## Arabidopsis thaliana CSTF77 – Cleavage stimulation factor subunit 77

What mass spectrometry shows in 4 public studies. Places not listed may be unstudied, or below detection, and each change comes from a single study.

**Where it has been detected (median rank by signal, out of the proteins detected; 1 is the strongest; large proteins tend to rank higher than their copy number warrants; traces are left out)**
whole plant [no. 7200 of 10000 (1 study)]

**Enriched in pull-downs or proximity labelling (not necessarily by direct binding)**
pull-downs with beads from nucleoplasmic protein extract of Arabidopsis thaliana; AtGRP7 RNA-bait pull-down vs empty beads: 3.2× (n=4)
streptavidin pull-downs from biotin-treated 7-day-old Arabidopsis thaliana seedlings; GBPL3-TurboID-3HA pull-down vs wild-type control pull-down: quantified only in GBPL3 bait (n=2)
streptavidin bead pull-downs of nucleoplasmic extracts from aerial parts of 14-day-old Arabidopsis thaliana Col-0 plants; pri-miR159a stem-loop RNA pull-down vs empty beads: quantified only in MIR159a stem-loop (n=4)